Danio rerio fap (Fibroblast activation protein, alpha)

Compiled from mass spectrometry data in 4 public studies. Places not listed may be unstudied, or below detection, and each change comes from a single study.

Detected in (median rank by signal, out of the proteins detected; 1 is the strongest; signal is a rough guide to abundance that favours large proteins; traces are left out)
* larva — no. 2200 of 6000 (1 study)
* larval trunk — no. 2100 of 5700 (1 study)
* PAC2 cells — no. 2900 of 6400 (1 study)
* embryo — no. 4700 of 7700 (1 study)

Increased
* day 28 (late stationary phase) vs day 4 (early exponential phase) [zebrafish PAC2 embryonic cell line cultured cells]: 1.8-fold (n=3)